== Rattus norvegicus Cct7 T-complex protein 1 subunit eta ==

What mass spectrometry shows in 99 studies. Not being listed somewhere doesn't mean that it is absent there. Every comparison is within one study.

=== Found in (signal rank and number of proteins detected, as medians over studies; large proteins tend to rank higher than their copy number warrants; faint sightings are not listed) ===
• spermatocytes [no. 21 of 4300 (1 study)]
• spermatids [no. 21 of 4200 (1 study)]
• heart primordium [no. 82 of 7200 (1 study)]
• Sertoli cells [no. 74 of 4400 (1 study)]
• primitive heart tube [no. 110 of 7100 (1 study)]
• oligodendrocyte precursor cells [no. 81 of 3400 (1 study)]
• cortical neurons [no. 84 of 3300 (2 studies, 42 to 130)]
• INS-1E cells [no. 170 of 6300 (2 studies, 50 to 300)]
• thymus [no. 140 of 3800 (1 study)]
• RCS cells [no. 130 of 3400 (1 study)]
• testis [no. 150 of 4400 (2 studies, 140 to 170)]
• cardiomyocyte-neuron co-culture [no. 120 of 2500 (1 study)]
• INS-1 cells [no. 200 of 5000 (1 study)]
• neurointermediate lobe of pituitary [no. 260 of 7400 (2 studies, 250 to 260)]
• ovary [no. 150 of 2400 (1 study)]
• cardiomyocytes [no. 200 of 4000 (3 studies, 190 to 780)]
• medial amygdala [no. 250 of 4500 (1 study)]
• left atrium [no. 300 of 5600 (1 study)]
• right atrium [no. 300 of 5700 (1 study)]
• ependymal cells [no. 130 of 1100 (1 study)]
• cardiac fibroblasts [no. 220 of 2800 (1 study)]
• R28 cells [no. 290 of 4200 (1 study)]
• spinal dorsal horn [no. 190 of 1700 (1 study)]
• NR8383 cells [no. 360 of 6000 (1 study)]
• frontal cortex [no. 360 of 5800 (2 studies, 290 to 430)]
• cultured neuronal cells [no. 390 of 6300 (1 study)]
• hippocampus [no. 350 of 4400 (9 studies, middle half 290 to 500)]
• left ventricle [no. 380 of 5400 (1 study)]
• PC12 cells [no. 340 of 3700 (2 studies, 280 to 400)]
• nucleus accumbens [no. 440 of 5900 (2 studies, 320 to 550)]
• right ventricle [no. 430 of 5300 (1 study)]
• astrocytes [no. 290 of 2200 (2 studies, 140 to 450)]
• trigeminal ganglion [no. 450 of 4800 (1 study)]
• medial prefrontal cortex [no. 430 of 4500 (1 study)]
• lung [no. 570 of 7600 (2 studies, 540 to 590)]
• skin [no. 180 of 780 (1 study)]
• glomerulus [no. 560 of 6200 (1 study)]
• cerebellum molecular layer [no. 510 of 5100 (1 study)]
• neocortex [no. 420 of 3300 (1 study)]
• cerebellar white matter [no. 520 of 4900 (1 study)]
• liver [no. 480 of 3500 (9 studies, middle half 370 to 560)]
• kidney [no. 640 of 6200 (4 studies, 570 to 730)]
• bone marrow mesenchymal stromal cells [no. 710 of 7300 (1 study)]
• brain [no. 490 of 3300 (5 studies, 300 to 650)]
• heart left ventricle [no. 510 of 3300 (4 studies, 240 to 680)]
• colon [no. 390 of 1800 (1 study)]
• blood [no. 370 of 1400 (1 study)]
• bronchoalveolar lavage fluid [no. 340 of 1100 (1 study)]
• skeletal muscle [no. 620 of 3400 (1 study)]
• kidney tubules [no. 820 of 5900 (1 study)]
• prostate [no. 670 of 3900 (1 study)]
• cochlea [no. 500 of 2000 (1 study)]
• cerebral cortex [no. 760 of 3900 (1 study)]
• primary hepatocytes [no. 590 of 2200 (1 study)]
• heart [no. 730 of 3200 (10 studies, middle half 580 to 910)]
• liver microtissues [no. 410 of 880 (1 study)]
• C6 cells [no. 390 of 770 (1 study)]
• atrial cardiomyocytes [no. 960 of 4400 (1 study)]
• cerebrospinal fluid [no. 580 of 990 (1 study)]
• spinal cord [no. 1500 of 6700 (2 studies, 550 to 2500)]
• biotube graft [no. 840 of 1600 (1 study)]
• submandibular gland [no. 1500 of 4700 (1 study)]
• urine [no. 1000 of 1900 (1 study)]
• visual cortex [no. 1000 of 1900 (1 study)]

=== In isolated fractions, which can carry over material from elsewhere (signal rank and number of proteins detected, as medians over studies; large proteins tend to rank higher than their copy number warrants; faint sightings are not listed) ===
• INS-1E cells, cytoplasm [no. 160 of 6800 (1 study)]
• brain, synaptic vesicles [no. 120 of 2300 (2 studies, 67 to 180)]
• INS-1E cells, membranes [no. 370 of 9300 (1 study)]
• hippocampus, synaptoneurosomes [no. 250 of 3800 (1 study)]
• L6 myoblasts, membranes [no. 380 of 6200 (1 study)]
• frontal cortex, synaptosomes [no. 400 of 6700 (1 study)]
• hippocampus, synaptosomes [no. 320 of 2100 (1 study)]
• striatum, membranes [no. 400 of 2400 (1 study)]
• right ventricle, mitochondria [no. 410 of 2500 (1 study)]
• cultured neuronal cells, culture medium [no. 620 of 2900 (1 study)]
• INS-1E cells, nucleus [no. 1400 of 9300 (1 study)]
• liver, microsomes [no. 1600 of 5400 (1 study)]

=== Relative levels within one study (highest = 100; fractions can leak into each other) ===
• testis 100, kidney 29, lung 24, skeletal muscle 23
• testis 100, brain 42, liver 39, kidney 36
• tumor cell spheroids 100, angiotumoroids 83, microvascular fragment spheroids 45
• fractions of INS-1E cells: cytoplasm 100, whole 39, membranes 34, nucleus 9

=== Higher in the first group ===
• angiotumoroid (tumor cells plus microvascular fragments) vs microvascular fragment spheroid, in angiotumoroids of primary rat breast tumor cells co-cultured with adipose-derived microvascular fragments in low-attachment culture vs spheroids of rat adipose-derived microvascular fragments grown in low-attachment culture: 1.8x (n=4)
• amphetamine (4 mg/kg daily, 10 days) vs saline control, in liver microsomal fraction of adult male Wistar rats: 2.6x (n=3)
• morphine (10 mg/kg daily, 10 days) vs saline control, in liver microsomal fraction of adult male Wistar rats: 2.9x (n=3)

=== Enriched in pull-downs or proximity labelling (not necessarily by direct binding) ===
• AKAP2 immunoprecipitation vs control IgG, in anti-AKAP2 immunoprecipitations from primary rat cardiac fibroblasts: quantified only in AKAP2 IP (n=3)

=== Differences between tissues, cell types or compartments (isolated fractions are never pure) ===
• synaptic vesicle fraction vs synaptosome fraction, in Rattus norvegicus brain: 5.2x higher (n=3)
• defect callus with scaffold vs contralateral bone, diabetic rats, 21 days, in femoral bone tissue of rats: 1.3x lower (n=4)
• cytoplasm vs total lysate, in Rattus norvegicus INS-1E cells: 1.6x higher (n=3)
• nucleus vs total lysate, in Rattus norvegicus INS-1E cells: 4.5x lower (n=3)
• testis vs kidney, in Rattus norvegicus: 3.5x higher (n=4)
• testis vs liver, in Rattus norvegicus: 2.1x higher (n=3)